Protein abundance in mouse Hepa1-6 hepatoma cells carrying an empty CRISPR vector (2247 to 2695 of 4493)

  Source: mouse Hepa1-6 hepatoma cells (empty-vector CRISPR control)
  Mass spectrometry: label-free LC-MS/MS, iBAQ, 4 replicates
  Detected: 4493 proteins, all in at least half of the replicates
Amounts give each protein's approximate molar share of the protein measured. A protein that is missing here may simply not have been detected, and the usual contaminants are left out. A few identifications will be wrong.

Rank,Gene name,Protein name,Abundance (ppm),Detected in
2247,Carkd,ATP-dependent (S)-NAD(P)H-hydrate dehydratase isoform 1,67,4/4
2248,Rab3ip,Rab-3A-interacting protein,67,4/4
2249,Usp10,Ubiquitin carboxyl-terminal hydrolase 10,67,4/4
2250,Nt5c2,Cytosolic purine 5'-nucleotidase,67,4/4
2251,Rnpep,Aminopeptidase B,67,4/4
2252,Ppp1r7,Protein phosphatase 1 regulatory subunit 7,67,4/4
2253,Gcdh,"Glutaryl-CoA dehydrogenase, mitochondrial",67,4/4
2254,Iars2,"Isoleucine--tRNA ligase, mitochondrial",67,4/4
2255,Cstf3,Cleavage stimulation factor subunit 3,67,4/4
2256,Snx18,Sorting nexin-18,67,4/4
2257,Rmdn3,Regulator of microtubule dynamics protein 3,67,4/4
2258,Sp3,Transcription factor Sp3,67,4/4
2259,Bloc1s2a,biogenesis of lysosome-related organelles complex 1 subunit 2,66,4/4
2260,Atxn10,Ataxin-10,66,4/4
2261,Ptgfrn,Prostaglandin F2 receptor negative regulator,66,4/4
2262,Gnpda1,Glucosamine-6-phosphate deaminase 1,66,4/4
2263,Cstf1,Cleavage stimulation factor subunit 1,66,4/4
2264,Mrpl4,Large ribosomal subunit protein uL4m,66,4/4
2265,Ptpn1,Tyrosine-protein phosphatase non-receptor type 1,66,4/4
2266,Pspc1,Paraspeckle component 1,66,4/4
2267,Ccna2,Cyclin-A2,66,4/4
2268,Copb1,Coatomer subunit beta,66,4/4
2269,Cdc23,Cell division cycle protein 23 homolog,66,4/4
2270,Cmbl,Carboxymethylenebutenolidase homolog,66,4/4
2271,Zfp57,Zinc finger protein 57,66,4/4
2272,Syap1,Synapse-associated protein 1,66,3/4
2273,Dpp3,Dipeptidyl peptidase 3,66,4/4
2274,Nploc4,Nuclear protein localization protein 4 homolog,66,4/4
2275,Them6,Protein THEM6,66,4/4
2276,Mcm2,DNA replication licensing factor MCM2,66,4/4
2277,Ilk,Scaffold protein ILK,66,4/4
2278,Gpt2,Alanine aminotransferase 2,66,4/4
2279,Cherp,Calcium homeostasis endoplasmic reticulum protein,66,4/4
2280,Nde1,Nuclear distribution protein nudE homolog 1,66,3/4
2281,226442740,septin-10 isoform 1,65,4/4
2282,Lrrfip1,Leucine-rich repeat flightless-interacting protein 1,65,4/4
2283,Frg1,Protein FRG1,65,4/4
2284,Bag1,BAG family molecular chaperone regulator 1,65,4/4
2285,Mvp,Major vault protein,65,4/4
2286,Dhps,Deoxyhypusine synthase,65,4/4
2287,Hpdl,4-hydroxyphenylpyruvate dioxygenase-like protein,65,4/4
2288,Acadsb,"Short/branched chain specific acyl-CoA dehydrogenase, mitochondrial",65,4/4
2289,Mettl1,tRNA (guanine-N(7)-)-methyltransferase,65,4/4
2290,Txndc9,Thioredoxin domain-containing protein 9,65,4/4
2291,Cpsf7,Cleavage and polyadenylation specificity factor subunit 7,65,4/4
2292,Grsf1,G-rich sequence factor 1,65,4/4
2293,Pdlim7,PDZ and LIM domain protein 7,65,4/4
2294,Scamp1,Secretory carrier-associated membrane protein 1,65,4/4
2295,Pes1,Pescadillo homolog,65,4/4
2296,Mavs,Mitochondrial antiviral-signaling protein,65,4/4
2297,Chmp7,Charged multivesicular body protein 7,65,4/4
2298,Maged1,Melanoma-associated antigen D1,65,4/4
2299,Ccdc25,Coiled-coil domain-containing protein 25,65,4/4
2300,Kpna4,Importin subunit alpha-3,65,4/4
2301,AI837181,UPF0696 protein C11orf68 homolog isoform a,65,4/4
2302,Ctnnd1,Catenin delta-1,65,4/4
2303,LOC100862563,inhibitor of nuclear factor kappa-B kinase-interacting protein-like,65,3/4
2304,Rsrc2,Arginine/serine-rich coiled-coil protein 2,65,4/4
2305,Arl8a,ADP-ribosylation factor-like protein 8A,65,4/4
2306,Dsg2,Desmoglein-2,65,4/4
2307,Rab4a,Ras-related protein Rab-4A,65,4/4
2308,Cd3eap,DNA-directed RNA polymerase I subunit RPA34,65,4/4
2309,Cast,Calpastatin,65,4/4
2310,Mdp1,Magnesium-dependent phosphatase 1,65,4/4
2311,Mlf2,Myeloid leukemia factor 2,65,3/4
2312,Pwp1,Periodic tryptophan protein 1 homolog,65,4/4
2313,Afg3l2,Mitochondrial inner membrane m-AAA protease component AFG3L2,65,4/4
2314,Prorsd1,Prolyl-tRNA synthetase associated domain-containing protein 1,65,3/4
2315,Uck2,Uridine-cytidine kinase 2,64,4/4
2316,Smyd5,Protein-lysine N-trimethyltransferase SMYD5,64,4/4
2317,Poldip3,Polymerase delta-interacting protein 3,64,4/4
2318,Sec23ip,SEC23-interacting protein,64,4/4
2319,Xpnpep3,Xaa-Pro aminopeptidase 3,64,4/4
2320,Bag6,Large proline-rich protein BAG6,64,4/4
2321,Dync1li1,Cytoplasmic dynein 1 light intermediate chain 1,64,4/4
2322,Usp7,Ubiquitin carboxyl-terminal hydrolase 7,64,4/4
2323,Dpcd,Protein DPCD,64,4/4
2324,Mzt1,Mitotic-spindle organizing protein 1,64,4/4
2325,Atp6v1f,V-type proton ATPase subunit F,64,4/4
2326,Rragc,Ras-related GTP-binding protein C,64,4/4
2327,Nudt14,Uridine diphosphate glucose pyrophosphatase NUDT14,64,4/4
2328,Mrpl22,Large ribosomal subunit protein uL22m,64,4/4
2329,Cpsf3l,integrator complex subunit 11,64,4/4
2330,Hip1r,Huntingtin-interacting protein 1-related protein,64,4/4
2331,Snx21,Sorting nexin-21,64,4/4
2332,Mrpl3,Large ribosomal subunit protein uL3m,64,3/4
2333,Dcaf7,DDB1- and CUL4-associated factor 7,64,4/4
2334,Tpp1,Tripeptidyl-peptidase 1,64,4/4
2335,Serpinb9b,"serine (or cysteine) proteinase inhibitor, clade B, member 9b",64,4/4
2336,Zadh2,zinc-binding alcohol dehydrogenase domain-containing protein 2,64,4/4
2337,Pigk,GPI-anchor transamidase,64,4/4
2338,Slc9a1,Sodium/hydrogen exchanger 1,64,4/4
2339,Vrk1,Serine/threonine-protein kinase VRK1,64,4/4
2340,Picalm,Phosphatidylinositol-binding clathrin assembly protein,64,4/4
2341,Rbpms2,RNA-binding protein with multiple splicing 2,63,4/4
2342,Bcs1l,Mitochondrial chaperone BCS1,63,4/4
2343,Zc3h13,Zinc finger CCCH domain-containing protein 13,63,3/4
2344,Pgam5,"Serine/threonine-protein phosphatase PGAM5, mitochondrial",63,4/4
2345,Cmas,N-acylneuraminate cytidylyltransferase,63,4/4
2346,Larp4b,La-related protein 4B,63,4/4
2347,2410127L17Rik,UPF0586 protein C9orf41 homolog isoform 1,63,4/4
2348,Ric8,synembryn-A,63,4/4
2349,Pfas,Phosphoribosylformylglycinamidine synthase,63,4/4
2350,Tfrc,Transferrin receptor protein 1,63,4/4
2351,Prpf31,U4/U6 small nuclear ribonucleoprotein Prp31,63,4/4
2352,Larp7,La-related protein 7,63,4/4
2353,Ppp6c,Serine/threonine-protein phosphatase 6 catalytic subunit,63,4/4
2354,Tm9sf2,Transmembrane 9 superfamily member 2,63,4/4
2355,Rpp30,Ribonuclease P protein subunit p30,63,4/4
2356,l7Rn6,protein Hikeshi,62,4/4
2357,Mrpl45,Large ribosomal subunit protein mL45,62,4/4
2358,Tinagl1,Tubulointerstitial nephritis antigen-like,62,4/4
2359,Kcmf1,E3 ubiquitin-protein ligase KCMF1,62,4/4
2360,Ccdc47,PAT complex subunit CCDC47,62,4/4
2361,Fcho2,F-BAR domain only protein 2,62,4/4
2362,Ctnnb1,Catenin beta-1,62,4/4
2363,Vps35,Vacuolar protein sorting-associated protein 35,62,4/4
2364,Zfp326,DBIRD complex subunit ZNF326,62,4/4
2365,Rmdn2,Regulator of microtubule dynamics protein 2,62,4/4
2366,Anxa10,Annexin A10,62,4/4
2367,Denr,Density-regulated protein,62,4/4
2368,Nae1,NEDD8-activating enzyme E1 regulatory subunit,62,4/4
2369,Asah1,Acid ceramidase,62,4/4
2370,Ctsl,Procathepsin L,62,4/4
2371,Vps53,Vacuolar protein sorting-associated protein 53 homolog,62,3/4
2372,Necap2,Adaptin ear-binding coat-associated protein 2,62,4/4
2373,Zc3h18,Zinc finger CCCH domain-containing protein 18,62,4/4
2374,Mrps31,Small ribosomal subunit protein mS31,62,4/4
2375,Mrpl13,Large ribosomal subunit protein uL13m,62,4/4
2376,Gins2,DNA replication complex GINS protein PSF2,62,4/4
2377,Rbfox2,RNA binding protein fox-1 homolog 2,62,3/4
2378,Asph,Aspartyl/asparaginyl beta-hydroxylase,62,4/4
2379,Elmo2,Engulfment and cell motility protein 2,62,4/4
2380,Ttc1,Tetratricopeptide repeat protein 1,62,4/4
2381,Tmem168,Transmembrane protein 168,62,4/4
2382,Pde12,"2',5'-phosphodiesterase 12",62,4/4
2383,Poldip2,Polymerase delta-interacting protein 2,62,4/4
2384,Kti12,Protein KTI12 homolog,61,4/4
2385,Tmx3,Protein disulfide-isomerase TMX3,61,4/4
2386,Trip13,Pachytene checkpoint protein 2 homolog,61,4/4
2387,Aip,AH receptor-interacting protein,61,4/4
2388,Melk,Maternal embryonic leucine zipper kinase,61,4/4
2389,Ahdc1,Transcription factor Gibbin,61,4/4
2390,Vti1b,Vesicle transport through interaction with t-SNAREs homolog 1B,61,4/4
2391,Hk1,Hexokinase-1,61,4/4
2392,Pon2,Serum paraoxonase/arylesterase 2,61,4/4
2393,Ensa,Alpha-endosulfine,61,4/4
2394,Parp1,Poly [ADP-ribose] polymerase 1,61,4/4
2395,AU022252,uncharacterized protein C1orf50 homolog,61,4/4
2396,Tom1l2,TOM1-like protein 2,61,4/4
2397,Pold2,DNA polymerase delta subunit 2,61,4/4
2398,Ankrd40,Ankyrin repeat domain-containing protein 40,61,3/4
2399,Hccs,Holocytochrome c-type synthase,61,4/4
2400,Ddx23,probable ATP-dependent RNA helicase DDX23,61,4/4
2401,Atp6v1d,V-type proton ATPase subunit D,61,4/4
2402,Nt5c3,cytosolic 5'-nucleotidase 3 isoform 1,61,4/4
2403,Cggbp1,CGG triplet repeat-binding protein 1,61,4/4
2404,Rnf2,E3 ubiquitin-protein ligase RING2,61,4/4
2405,Sil1,Nucleotide exchange factor SIL1,61,4/4
2406,Timm44,Mitochondrial import inner membrane translocase subunit TIM44,61,4/4
2407,Mrps35,Small ribosomal subunit protein mS35,61,4/4
2408,Edc3,Enhancer of mRNA-decapping protein 3,61,4/4
2409,Mthfd1l,"Monofunctional C1-tetrahydrofolate synthase, mitochondrial",61,4/4
2410,Dlgap4,Disks large-associated protein 4,60,4/4
2411,Actn1,Alpha-actinin-1,60,4/4
2412,N6amt1,N6-DNA methyltransferase A isoform 1,60,4/4
2413,Agfg2,Arf-GAP domain and FG repeat-containing protein 2,60,4/4
2414,Cdk9,Cyclin-dependent kinase 9,60,4/4
2415,Ehd1,EH domain-containing protein 1,60,4/4
2416,Map2k4,Dual specificity mitogen-activated protein kinase kinase 4,60,4/4
2417,Eif4g1,Eukaryotic translation initiation factor 4 gamma 1,60,4/4
2418,Gmds,"GDP-mannose 4,6 dehydratase",60,4/4
2419,Srpk1,SRSF protein kinase 1,60,4/4
2420,Mrps27,Small ribosomal subunit protein mS27,60,4/4
2421,Hspbp1,Hsp70-binding protein 1,60,4/4
2422,Coro2b,Coronin-2B,60,4/4
2423,Ptges2,Prostaglandin E synthase 2,60,4/4
2424,Srrm2,Serine/arginine repetitive matrix protein 2,60,4/4
2425,Wasl,Actin nucleation-promoting factor WASL,60,4/4
2426,Nsmaf,Protein FAN,60,4/4
2427,Utp3,Something about silencing protein 10,60,4/4
2428,Ccdc137,Coiled-coil domain-containing protein 137,60,3/4
2429,Ctu2,Cytoplasmic tRNA 2-thiolation protein 2,60,4/4
2430,Atxn2,Ataxin-2,60,4/4
2431,Med11,Mediator of RNA polymerase II transcription subunit 11,60,4/4
2432,Arhgef40,Rho guanine nucleotide exchange factor 40,60,4/4
2433,Rab8a,Ras-related protein Rab-8A,60,4/4
2434,Mettl10,methyltransferase-like protein 10,60,4/4
2435,Mrpl46,Large ribosomal subunit protein mL46,60,4/4
2436,Lrch3,DISP complex protein LRCH3,60,4/4
2437,Abcf2,ATP-binding cassette sub-family F member 2,60,4/4
2438,Cdc42ep1,Cdc42 effector protein 1,60,4/4
2439,Ampd2,AMP deaminase 2,60,4/4
2440,Eftud2,116 kDa U5 small nuclear ribonucleoprotein component,60,4/4
2441,Mtch2,Mitochondrial carrier homolog 2,60,4/4
2442,Rcl1,RNA 3'-terminal phosphate cyclase-like protein,59,4/4
2443,Cdca3,Cell division cycle-associated protein 3,59,4/4
2444,Isca2,"Iron-sulfur cluster assembly 2 homolog, mitochondrial",59,4/4
2445,AA986860,specifically androgen-regulated gene protein,59,4/4
2446,Aldh18a1,Delta-1-pyrroline-5-carboxylate synthase,59,4/4
2447,Mob2,MOB kinase activator 2,59,4/4
2448,Lonp1,"Lon protease homolog, mitochondrial",59,4/4
2449,Hnrnph2,Heterogeneous nuclear ribonucleoprotein H2,59,4/4
2450,Hmgn5,High mobility group nucleosome-binding domain-containing protein 5,59,4/4
2451,Flot2,Flotillin-2,59,4/4
2452,Hirip3,HIRA-interacting protein 3,59,4/4
2453,2310033P09Rik,multiple myeloma tumor-associated protein 2 homolog,59,4/4
2454,Fah,Fumarylacetoacetase,59,4/4
2455,Rell1,RELT-like protein 1,59,4/4
2456,Lims1,LIM and senescent cell antigen-like-containing domain protein 1,59,3/4
2457,Wipi2,WD repeat domain phosphoinositide-interacting protein 2,59,4/4
2458,Stau1,Double-stranded RNA-binding protein Staufen homolog 1,59,4/4
2459,Saysd1,SAYSvFN domain-containing protein 1,59,4/4
2460,Wdr26,WD repeat-containing protein 26,59,4/4
2461,Dnajc7,DnaJ homolog subfamily C member 7,59,4/4
2462,Lage3,EKC/KEOPS complex subunit Lage3,59,4/4
2463,Snx6,Sorting nexin-6,59,4/4
2464,Osgep,tRNA N6-adenosine threonylcarbamoyltransferase,59,4/4
2465,Zfp512,zinc finger protein 512,59,3/4
2466,Ggh,Gamma-glutamyl hydrolase,59,3/4
2467,Tab1,TGF-beta-activated kinase 1 and MAP3K7-binding protein 1,59,4/4
2468,Atp6v1a,V-type proton ATPase catalytic subunit A,59,4/4
2469,Asl,Argininosuccinate lyase,59,4/4
2470,Gsn,Gelsolin,59,3/4
2471,Tradd,Tumor necrosis factor receptor type 1-associated DEATH domain protein,59,4/4
2472,Aarsd1,Alanyl-tRNA editing protein Aarsd1,59,4/4
2473,Ap1b1,AP-1 complex subunit beta-1,58,4/4
2474,Cyp51,lanosterol 14-alpha demethylase,58,4/4
2475,Qars,glutaminyl-tRNA synthetase isoform 1,58,4/4
2476,Slc25a12,"Electrogenic aspartate/glutamate antiporter SLC25A12, mitochondrial",58,4/4
2477,Galk2,N-acetylgalactosamine kinase,58,4/4
2478,Sdad1,Protein SDA1 homolog,58,4/4
2479,Sh3glb2,Endophilin-B2,58,4/4
2480,Ing4,Inhibitor of growth protein 4,58,4/4
2481,Fancd2,Fanconi anemia group D2 protein homolog,58,4/4
2482,Rnf181,E3 ubiquitin-protein ligase RNF181,58,4/4
2483,Mmp14,Matrix metalloproteinase-14,58,4/4
2484,Utp23,rRNA-processing protein UTP23 homolog,58,4/4
2485,Atp6v0d1,V-type proton ATPase subunit d 1,58,4/4
2486,Hs1bp3,HCLS1-binding protein 3,58,4/4
2487,Sco2,"Protein SCO2 homolog, mitochondrial",58,3/4
2488,Cdc42ep4,Cdc42 effector protein 4,58,4/4
2489,Atad3a,ATPase family AAA domain-containing protein 3A,58,4/4
2490,Acad8,"Isobutyryl-CoA dehydrogenase, mitochondrial",57,4/4
2491,Copg1,Coatomer subunit gamma-1,57,4/4
2492,Brox,BRO1 domain-containing protein BROX,57,4/4
2493,Cdk4,Cyclin-dependent kinase 4,57,3/4
2494,8030462N17Rik,uncharacterized protein C18orf25 homolog,57,4/4
2495,Kif2a,Kinesin-like protein KIF2A,57,4/4
2496,Zfp334,zinc finger protein 334,57,4/4
2497,Shc1,SHC-transforming protein 1,57,4/4
2498,Slc31a1,High affinity copper uptake protein 1,57,2/4
2499,Smarcd2,SWI/SNF-related matrix-associated actin-dependent regulator of chromatin subfamily D member 2,57,4/4
2500,Copa,Coatomer subunit alpha,57,4/4
2501,Gaa,Lysosomal alpha-glucosidase,57,4/4
2502,Stk38,Serine/threonine-protein kinase 38,57,4/4
2503,Pop1,processing of precursor 1 isoform 1,57,4/4
2504,Agap3,"Arf-GAP with GTPase, ANK repeat and PH domain-containing protein 3",57,4/4
2505,Slc25a13,"Electrogenic aspartate/glutamate antiporter SLC25A13, mitochondrial",57,4/4
2506,Cul1,Cullin-1,57,4/4
2507,Atg4b,Cysteine protease ATG4B,57,4/4
2508,Fnbp1l,Formin-binding protein 1-like,57,4/4
2509,Ddx42,ATP-dependent RNA helicase DDX42,57,4/4
2510,Baiap2l1,BAR/IMD domain-containing adapter protein 2-like 1,57,4/4
2511,Mnat1,CDK-activating kinase assembly factor MAT1,57,4/4
2512,Tpm2,Tropomyosin beta chain,57,4/4
2513,Blvra,Biliverdin reductase A,57,4/4
2514,Ern1,Serine/threonine-protein kinase/endoribonuclease IRE1,57,3/4
2515,Isyna1,Inositol-3-phosphate synthase 1,57,4/4
2516,Mlkl,Mixed lineage kinase domain-like protein,57,4/4
2517,Rrp7a,Ribosomal RNA-processing protein 7 homolog A,57,4/4
2518,Ptgr2,Prostaglandin reductase 2,57,3/4
2519,Hdac2,Histone deacetylase 2,57,4/4
2520,Osbpl8,Oxysterol-binding protein-related protein 8,57,4/4
2521,Yif1b,Protein YIF1B,57,4/4
2522,Bin1,Myc box-dependent-interacting protein 1,56,4/4
2523,Pmpcb,Mitochondrial-processing peptidase subunit beta,56,4/4
2524,Esf1,ESF1 homolog,56,4/4
2525,Ccar1,Cell division cycle and apoptosis regulator protein 1,56,4/4
2526,Commd3,COMM domain-containing protein 3,56,4/4
2527,Ttll12,Tubulin--tyrosine ligase-like protein 12,56,4/4
2528,Gmpr2,GMP reductase 2,56,4/4
2529,Polb,DNA polymerase beta,56,3/4
2530,Cdc34,Ubiquitin-conjugating enzyme E2 R1,56,3/4
2531,Ascc1,Activating signal cointegrator 1 complex subunit 1,56,4/4
2532,Prkacb,cAMP-dependent protein kinase catalytic subunit beta,56,4/4
2533,Npc1,NPC intracellular cholesterol transporter 1,56,4/4
2534,Celf1,CUGBP Elav-like family member 1,56,4/4
2535,Acad9,"Complex I assembly factor ACAD9, mitochondrial",56,4/4
2536,Dnajc3,DnaJ homolog subfamily C member 3,56,4/4
2537,Gabpb1,GA-binding protein subunit beta-1,56,4/4
2538,Bcam,Basal cell adhesion molecule,56,4/4
2539,Usp45,Ubiquitin carboxyl-terminal hydrolase 45,56,4/4
2540,Fam195a,protein FAM195A,56,4/4
2541,Rrp8,Ribosomal RNA-processing protein 8,56,4/4
2542,Ndufb6,NADH dehydrogenase [ubiquinone] 1 beta subcomplex subunit 6,56,2/4
2543,Mgme1,Mitochondrial genome maintenance exonuclease 1,56,4/4
2544,Ddb1,DNA damage-binding protein 1,56,4/4
2545,Apip,Methylthioribulose-1-phosphate dehydratase,56,4/4
2546,Mrps34,Small ribosomal subunit protein mS34,56,4/4
2547,Fam103a1,RNMT-activating mini protein,56,3/4
2548,Rab3a,Ras-related protein Rab-3A,56,4/4
2549,Lrrfip2,Leucine-rich repeat flightless-interacting protein 2,56,4/4
2550,Myg1,MYG1 exonuclease,56,4/4
2551,Xpo1,Exportin-1,56,4/4
2552,Prmt3,Protein arginine N-methyltransferase 3,56,4/4
2553,Cirh1a,cirhin,56,4/4
2554,Ehbp1l1,EH domain-binding protein 1-like protein 1,56,4/4
2555,Pop7,Ribonuclease P protein subunit p20,56,4/4
2556,Ero1l,ERO1-like protein alpha precursor,56,4/4
2557,Ncaph,Condensin complex subunit 2,55,4/4
2558,Slc33a1,Acetyl-coenzyme A transporter 1,55,4/4
2559,Nup93,Nuclear pore complex protein Nup93,55,4/4
2560,Rab22a,Ras-related protein Rab-22A,55,4/4
2561,Tbrg4,FAST kinase domain-containing protein 4,55,4/4
2562,Ccdc12,Coiled-coil domain-containing protein 12,55,4/4
2563,Ifi27l2b,Interferon alpha-inducible protein 27-like protein 2B,55,4/4
2564,Eral1,"GTPase Era, mitochondrial",55,4/4
2565,Rpia,Ribose-5-phosphate isomerase,55,4/4
2566,Kdsr,3-ketodihydrosphingosine reductase,55,4/4
2567,Micu1,"Calcium uptake protein 1, mitochondrial",55,4/4
2568,Utp14b,U3 small nucleolar RNA-associated protein 14 homolog B,55,4/4
2569,Phf23,PHD finger protein 23,55,4/4
2570,Otud7b,OTU domain-containing protein 7B,55,4/4
2571,Ptcd2,"Pentatricopeptide repeat-containing protein 2, mitochondrial",55,4/4
2572,Xpot,Exportin-T,55,4/4
2573,Hectd3,E3 ubiquitin-protein ligase HECTD3,55,4/4
2574,Tssc1,protein TSSC1,55,4/4
2575,Acin1,Apoptotic chromatin condensation inducer in the nucleus,55,4/4
2576,Hgs,Hepatocyte growth factor-regulated tyrosine kinase substrate,55,4/4
2577,Luzp4,leucine zipper protein 4,55,4/4
2578,Zfp511,zinc finger protein 511,55,3/4
2579,Fth1,Ferritin heavy chain,55,4/4
2580,Afap1l1,Actin filament-associated protein 1-like 1,55,4/4
2581,Tmem245,Transmembrane protein 245,55,3/4
2582,Mfap3,Microfibril-associated glycoprotein 3,55,4/4
2583,Arhgap12,Rho GTPase-activating protein 12,55,4/4
2584,Smpd3,Sphingomyelin phosphodiesterase 3,55,4/4
2585,Actr10,Actin-related protein 10,55,4/4
2586,Ccdc50,Coiled-coil domain-containing protein 50,55,3/4
2587,Dctn4,Dynactin subunit 4,55,4/4
2588,Eif2b5,Translation initiation factor eIF2B subunit epsilon,55,4/4
2589,Tyms,Thymidylate synthase,55,4/4
2590,Ripk1,Receptor-interacting serine/threonine-protein kinase 1,55,4/4
2591,Mre11a,double-strand break repair protein MRE11A,55,4/4
2592,Nostrin,Nostrin,55,4/4
2593,Mogat2,2-acylglycerol O-acyltransferase 2,55,4/4
2594,Tubg1,Tubulin gamma-1 chain,55,4/4
2595,Arhgef10l,Rho guanine nucleotide exchange factor 10-like protein,54,4/4
2596,Phc2,Polyhomeotic-like protein 2,54,4/4
2597,Sox9,Transcription factor SOX-9,54,4/4
2598,1110007C09Rik,bcl10-interacting CARD protein,54,4/4
2599,Mrpl20,Large ribosomal subunit protein bL20m,54,4/4
2600,Sec31a,Protein transport protein Sec31A,54,4/4
2601,Tmem120a,Transmembrane protein 120A,54,3/4
2602,Aspscr1,Tether containing UBX domain for GLUT4,54,4/4
2603,Inpp1,Inositol polyphosphate 1-phosphatase,54,3/4
2604,Gosr1,Golgi SNAP receptor complex member 1,54,4/4
2605,Rqcd1,cell differentiation protein RCD1 homolog,54,4/4
2606,8430427H17Rik,uncharacterized protein C20orf112 homolog isoform 2,54,4/4
2607,Casp9,Caspase-9,54,4/4
2608,Tm7sf3,Transmembrane 7 superfamily member 3,54,4/4
2609,Epn1,Epsin-1,54,4/4
2610,Pcyox1,Prenylcysteine oxidase 1,54,4/4
2611,Sec24c,"Sec24 related gene family, member C isoform 1",54,4/4
2612,Tmem111,ER membrane protein complex subunit 3,54,4/4
2613,Sh3bp1,SH3 domain-binding protein 1,54,4/4
2614,Gm14217,60S ribosomal protein L5-like,54,4/4
2615,Itga3,Integrin alpha-3,54,4/4
2616,Acsl5,Long-chain-fatty-acid--CoA ligase 5,54,4/4
2617,Mrpl37,Large ribosomal subunit protein mL37,54,4/4
2618,Mnda,interferon-activable protein 205-B,54,3/4
2619,Iars,"isoleucine--tRNA ligase, cytoplasmic",54,4/4
2620,Ctnna1,Catenin alpha-1,54,4/4
2621,Mphosph10,U3 small nucleolar ribonucleoprotein protein MPP10,54,4/4
2622,Cpox,"Oxygen-dependent coproporphyrinogen-III oxidase, mitochondrial",53,4/4
2623,Mrpl17,Large ribosomal subunit protein bL17m,53,3/4
2624,Dnajc11,DnaJ homolog subfamily C member 11,53,4/4
2625,Yy1,Transcriptional repressor protein YY1,53,4/4
2626,Bcat2,"Branched-chain-amino-acid aminotransferase, mitochondrial",53,4/4
2627,Tomm70a,mitochondrial import receptor subunit TOM70,53,4/4
2628,Nup153,Nuclear pore complex protein Nup153,53,4/4
2629,Snf8,Vacuolar-sorting protein SNF8,53,4/4
2630,Vps37c,Vacuolar protein sorting-associated protein 37C,53,4/4
2631,Rhot1,Mitochondrial Rho GTPase 1,53,4/4
2632,Il6st,Interleukin-6 receptor subunit beta,53,4/4
2633,Stx16,Syntaxin-16,53,4/4
2634,Nle1,Notchless protein homolog 1,53,4/4
2635,Ide,Insulin-degrading enzyme,53,4/4
2636,Echdc2,"Enoyl-CoA hydratase domain-containing protein 2, mitochondrial",53,4/4
2637,L3hypdh,Trans-L-3-hydroxyproline dehydratase,53,4/4
2638,Pxk,PX domain-containing protein kinase-like protein,53,4/4
2639,Ubr7,Putative E3 ubiquitin-protein ligase UBR7,53,4/4
2640,L2hgdh,"L-2-hydroxyglutarate dehydrogenase, mitochondrial",53,4/4
2641,Ube2j1,Ubiquitin-conjugating enzyme E2 J1,53,4/4
2642,Gpsm3,G-protein-signaling modulator 3,53,4/4
2643,2810403A07Rik,UPF0469 protein KIAA0907,53,4/4
2644,Mapkapk2,MAP kinase-activated protein kinase 2,53,3/4
2645,Ppan,Suppressor of SWI4 1 homolog,53,4/4
2646,Pou2f1,"POU domain, class 2, transcription factor 1",53,4/4
2647,Fnta,Protein farnesyltransferase/geranylgeranyltransferase type-1 subunit alpha,53,4/4
2648,Lsm14b,Protein LSM14 homolog B,53,4/4
2649,Lsm1,U6 snRNA-associated Sm-like protein LSm1,53,3/4
2650,Ubxn6,UBX domain-containing protein 6,53,4/4
2651,Osbpl11,Oxysterol-binding protein-related protein 11,53,4/4
2652,Mpi,Mannose-6-phosphate isomerase,53,4/4
2653,BC026590,protein FAM206A,53,4/4
2654,Tspan14,Tetraspanin-14,53,4/4
2655,Epha2,Ephrin type-A receptor 2,53,4/4
2656,Pdlim1,PDZ and LIM domain protein 1,53,4/4
2657,Hp1bp3,Heterochromatin protein 1-binding protein 3,53,4/4
2658,Thop1,Thimet oligopeptidase,53,4/4
2659,Incenp,Inner centromere protein,53,4/4
2660,Snx27,Sorting nexin-27,53,4/4
2661,Nmd3,60S ribosomal export protein NMD3,53,4/4
2662,Cmss1,Protein CMSS1,53,4/4
2663,Tars2,"Threonine--tRNA ligase, mitochondrial",53,4/4
2664,Ptpn2,Tyrosine-protein phosphatase non-receptor type 2,53,4/4
2665,Aars,"alanine--tRNA ligase, cytoplasmic",53,4/4
2666,Lass5,ceramide synthase 5,52,2/4
2667,Naa30,N-alpha-acetyltransferase 30,52,4/4
2668,Pcid2,PCI domain-containing protein 2,52,4/4
2669,Npepps,Puromycin-sensitive aminopeptidase,52,4/4
2670,Mvd,Diphosphomevalonate decarboxylase,52,4/4
2671,Pdk1,"[Pyruvate dehydrogenase (acetyl-transferring)] kinase isozyme 1, mitochondrial",52,4/4
2672,Prc1,Protein regulator of cytokinesis 1,52,4/4
2673,Pak1ip1,p21-activated protein kinase-interacting protein 1,52,4/4
2674,Atp11b,Phospholipid-transporting ATPase IF,52,3/4
2675,Pelp1,"Proline-, glutamic acid- and leucine-rich protein 1",52,4/4
2676,Mecr,"Enoyl-[acyl-carrier-protein] reductase, mitochondrial",52,4/4
2677,Plekha7,Pleckstrin homology domain-containing family A member 7,52,4/4
2678,Rab23,Ras-related protein Rab-23,52,4/4
2679,Nucb2,Nucleobindin-2,52,4/4
2680,Rfc2,Replication factor C subunit 2,52,4/4
2681,Noc4l,Nucleolar complex protein 4 homolog,52,4/4
2682,Grn,Progranulin,52,4/4
2683,Csde1,Cold shock domain-containing protein E1,52,4/4
2684,Msto1,Protein misato homolog 1,52,4/4
2685,Sec23a,Protein transport protein Sec23A,52,4/4
2686,Zc3h4,Zinc finger CCCH domain-containing protein 4,52,4/4
2687,Dnajb6,DnaJ homolog subfamily B member 6,52,4/4
2688,Fkbp7,Peptidyl-prolyl cis-trans isomerase FKBP7,52,4/4
2689,Dmap1,DNA methyltransferase 1-associated protein 1,52,4/4
2690,Mtmr10,Myotubularin-related protein 10,52,4/4
2691,Tial1,Nucleolysin TIAR,52,4/4
2692,Carm1,Histone-arginine methyltransferase CARM1,52,4/4
2693,Mzt2,Mitotic-spindle organizing protein 2,52,4/4
2694,Gabarapl2,Gamma-aminobutyric acid receptor-associated protein-like 2,52,4/4
2695,Preb,Guanine nucleotide-exchange factor SEC12,52,4/4